Title: argG (Argininosuccinate synthase) in Staphylococcus aureus

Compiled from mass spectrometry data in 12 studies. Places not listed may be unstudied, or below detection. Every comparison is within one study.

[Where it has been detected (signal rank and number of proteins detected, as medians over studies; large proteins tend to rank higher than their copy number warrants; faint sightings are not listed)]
  cultured cells	#840 of 1500 (8 studies, middle half 550 to 1000)

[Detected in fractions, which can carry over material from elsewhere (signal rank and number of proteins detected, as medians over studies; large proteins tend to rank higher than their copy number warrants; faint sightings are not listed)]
  cultured cells, insoluble fraction	#180 of 600 (1 study)

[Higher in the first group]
  pooled human serum (2 h) vs RPMI 1640 medium (2 h) [Staphylococcus aureus strain BPH2819 cultured cells]: 3× (n=6)
  crizotinib (0.5x MIC, 2 h) vs untreated [S. aureus Newman cultured in TSB]: 1.8× (n=3)
  growth on bovine serum vs growth on BHI [Staphylococcus aureus JE2 (MRSA) cultures grown on agar]: 5.5× (n=5)
  growth in milk vs growth on BHI [Staphylococcus aureus JE2 (MRSA) cultures grown on agar]: 98× (n=5)
  growth in milk vs growth on bovine serum [Staphylococcus aureus JE2 (MRSA) cultures grown on agar]: 17× (n=5)

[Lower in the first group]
  stationary phase vs exponential phase [Staphylococcus aureus NCTC8325 cultures in Mueller-Hinton broth]: 7.4× (n=4)
  ciprofloxacin-resistant vs ciprofloxacin-sensitive strain, both in TSB medium [ciprofloxacin-resistant Staphylococcus aureus (strain NCTC 8325 background) vs ciprofloxacin-sensitive Staphylococcus aureus (strain NCTC 8325 background)]: 2.1× (n=3)
  monensin-resistant mutant 2 vs susceptible parent strain [Staphylococcus aureus USA300 JE2 strains grown in Mueller-Hinton broth]: 1.6× (n=2)
  monensin-resistant mutant 3 vs susceptible parent strain [Staphylococcus aureus USA300 JE2 strains grown in Mueller-Hinton broth]: 1.5× (n=2)
  monensin-resistant mutant 4 vs susceptible parent strain [Staphylococcus aureus USA300 JE2 strains grown in Mueller-Hinton broth]: 1.8× (n=2)
  0.39 µM I16 vs DMSO, exponential phase [Staphylococcus aureus NCTC 8325 cultures in exponential growth phase]: 1.5× (n=3)
  3.13 µM I16 vs DMSO, exponential phase [Staphylococcus aureus NCTC 8325 cultures in exponential growth phase]: 4.1× (n=3)
  6 h vs 3 h of growth [cells of Staphylococcus aureus USA300 LAC grown in TSB]: 1.6× (n=4)
  16 h vs 3 h of growth [cells of Staphylococcus aureus USA300 LAC grown in TSB]: 2× (n=4)
  TiO2 nanotube surface vs plain 3D-printed titanium surface [Staphylococcus aureus NCTC 8325 bacteria adhered to 3D-printed Ti-6Al-4V ELI surfaces for 8 h]: 2.3× (n=3)